# Stomatin-like protein 2, mitochondrial (Stoml2) in Rattus norvegicus

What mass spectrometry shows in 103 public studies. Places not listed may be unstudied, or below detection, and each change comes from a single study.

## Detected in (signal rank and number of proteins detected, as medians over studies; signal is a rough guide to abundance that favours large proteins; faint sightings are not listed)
* kidney tubules: rank 440 of 5900 (1 study)
* spinal dorsal horn: rank 290 of 1700 (1 study)
* INS-1 cells: rank 610 of 5000 (1 study)
* prostate: rank 540 of 3900 (1 study)
* heart primordium: rank 800 of 7200 (1 study)
* glomerulus: rank 820 of 6200 (1 study)
* atrial cardiomyocytes: rank 700 of 4400 (1 study)
* heart ventricle: rank 520 of 2100 (1 study)
* visual cortex: rank 510 of 1900 (1 study)
* spinal cord: rank 870 of 5500 (4 studies, 830 to 1200)
* primitive heart tube: rank 990 of 7100 (1 study)
* NR8383 cells: rank 740 of 3700 (2 studies, 530 to 950)
* Sertoli cells: rank 850 of 4400 (1 study)
* bone marrow mesenchymal stromal cells: rank 1100 of 7300 (1 study)
* left ventricle: rank 1000 of 5400 (1 study)
* spermatocytes: rank 930 of 4300 (1 study)
* liver microtissues: rank 430 of 880 (1 study)
* biotube graft: rank 610 of 1600 (1 study)
* spermatids: rank 1000 of 4200 (1 study)
* right ventricle: rank 1200 of 5300 (1 study)
* C6 cells: rank 580 of 1300 (1 study)
* ependymal cells: rank 550 of 1100 (1 study)
* astrocytes: rank 1000 of 3700 (1 study)
* cerebral cortex: rank 1100 of 3900 (1 study)
* INS-1E cells: rank 1400 of 6300 (2 studies, 1000 to 1700)
* NR8383 macrophages: rank 620 of 1300 (1 study)
* RCS cells: rank 1000 of 3400 (1 study)
* kidney: rank 1100 of 4000 (6 studies, 900 to 2100)
* liver: rank 970 of 3000 (14 studies, middle half 740 to 1100)
* blood: rank 670 of 1400 (1 study)
* cortical neurons: rank 1100 of 3300 (2 studies, 1000 to 1200)
* lateral septum: rank 1200 of 3800 (1 study)
* cardiomyocytes: rank 1100 of 3500 (4 studies, 770 to 1200)
* right atrium: rank 1500 of 5700 (1 study)
* cerebellar white matter: rank 1400 of 4900 (1 study)
* cultured neuronal cells: rank 1600 of 6300 (1 study)
* INS-1 832/13 cells: rank 1200 of 3200 (1 study)
* cardiac fibroblasts: rank 1100 of 2800 (1 study)
* hippocampus: rank 1400 of 4200 (10 studies, middle half 1300 to 1500)
* left atrium: rank 1600 of 5600 (1 study)
* cerebellum molecular layer: rank 1500 of 5100 (1 study)
* testis: rank 1200 of 3000 (4 studies, 970 to 1800)
* ovary: rank 1100 of 2400 (1 study)
* neurointermediate lobe of pituitary: rank 2100 of 7400 (2 studies, 1400 to 2700)
* primary hepatocytes: rank 1100 of 2200 (1 study)
* heart: rank 1300 of 3100 (12 studies, middle half 1100 to 1800)
* skeletal muscle: rank 1400 of 3400 (1 study)
* heart left ventricle: rank 1400 of 3300 (4 studies, 980 to 1600)
* submandibular gland: rank 1700 of 4700 (1 study)
* neocortex: rank 1400 of 3300 (1 study)
* cardiomyocyte-neuron co-culture: rank 1300 of 2500 (1 study)
* PC12 cells: rank 1500 of 3600 (1 study)
* muscle: rank 980 of 1400 (1 study)
* lung: rank 2300 of 7600 (2 studies, 1700 to 3000)
* trigeminal ganglion: rank 1900 of 4800 (1 study)
* nucleus accumbens: rank 2100 of 5900 (2 studies, 1500 to 2800)
* medial amygdala: rank 1900 of 4500 (1 study)
* brain: rank 1700 of 3300 (8 studies, middle half 1300 to 2300)
* cochlea: rank 1400 of 2000 (1 study)
* oligodendrocyte precursor cells: rank 1800 of 3400 (1 study)
* spleen: rank 1700 of 2600 (1 study)
* frontal cortex: rank 2700 of 5800 (2 studies, 2100 to 3200)
* medial prefrontal cortex: rank 2400 of 4500 (1 study)
* thymus: rank 2300 of 3800 (1 study)

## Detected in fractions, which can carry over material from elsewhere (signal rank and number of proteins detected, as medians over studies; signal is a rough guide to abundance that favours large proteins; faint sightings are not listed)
* kidney, mitochondria: rank 110 of 810 (1 study)
* L6 myoblasts, membranes: rank 440 of 6200 (1 study)
* INS-1E cells, membranes: rank 910 of 9300 (1 study)
* liver, microsomes: rank 730 of 5400 (1 study)
* cultured neurons, membranes: rank 480 of 2300 (1 study)
* right ventricle, mitochondria: rank 580 of 2500 (1 study)
* hippocampus, synaptosomes: rank 590 of 2100 (1 study)
* hippocampus, synaptoneurosomes: rank 1000 of 3800 (1 study)
* frontal cortex, synaptosomes: rank 1400 of 6700 (1 study)
* INS-1E cells, nucleus: rank 1700 of 9300 (1 study)

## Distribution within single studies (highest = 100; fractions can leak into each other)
* left ventricle 100, right ventricle 85, right atrium 44, left atrium 36
* kidney 100, testis 66, skeletal muscle 41, lung 37
* angiotumoroids 100, microvascular fragment spheroids 74, tumor cell spheroids 40
* fractions of INS-1E cells: membranes 100, nucleus 59, whole 49, cytoplasm 2

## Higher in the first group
* angiotumoroid (tumor cells plus microvascular fragments) vs tumor cell spheroid, in angiotumoroids of primary rat breast tumor cells co-cultured with adipose-derived microvascular fragments in low-attachment culture vs spheroids of primary rat breast tumor cells grown in low-attachment culture: 2.3× (n=4)

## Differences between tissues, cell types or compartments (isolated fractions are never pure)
* cytoplasm vs total lysate, in Rattus norvegicus INS-1E cells: 42× lower (n=3)
* membrane fraction vs total lysate, in Rattus norvegicus INS-1E cells: 1.6× higher (n=3)
* kidney vs lung, in Rattus norvegicus: 3.9× higher (n=8, technical repeats)
* tubules vs glomeruli, after ex vivo perifusion, in Rattus norvegicus: 3× higher (n=3)
* left atrium vs left ventricle, in heart tissue of rats: 2.3× lower (n=3)
* lung vs kidney, in Rattus norvegicus: 2.9× lower (n=4)
* right atrium vs right ventricle, in heart tissue of rats: 1.7× lower (n=3)
* leg muscle vs kidney, in Rattus norvegicus: 2.2× lower (n=4)